Mus musculus Rnase2b, Ribonuclease 2B

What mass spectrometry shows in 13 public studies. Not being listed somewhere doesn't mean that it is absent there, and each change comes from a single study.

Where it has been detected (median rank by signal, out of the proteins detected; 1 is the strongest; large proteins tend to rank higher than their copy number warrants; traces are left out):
saliva	rank 360 of 2700 (1 study)
paw skin	rank 590 of 6900 (2 studies, 320 to 860)
back skin dermis	rank 440 of 1900 (1 study)
tear fluid	rank 380 of 1300 (2 studies, 270 to 490)
forepaw	rank 580 of 1800 (1 study)
ear dermis	rank 1000 of 2000 (1 study)
skin	rank 1200 of 2600 (4 studies, 380 to 1800)
subcutaneous adipose tissue	rank 5200 of 8700 (1 study)

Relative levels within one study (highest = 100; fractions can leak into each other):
paw skin 100

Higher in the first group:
old vs young — back skin of mice — 1.8-fold (n=4)

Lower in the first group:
zileuton vs vehicle gel, both with imiquimod — back skin of adult mice — 1.9-fold (n=6)
cligosiban vs vehicle gel, both with imiquimod — back skin of adult mice — 1.9-fold (n=6)
anti-IL-17RA antibody vs vehicle gel, both with imiquimod — back skin of adult mice — 1.7-fold (n=6)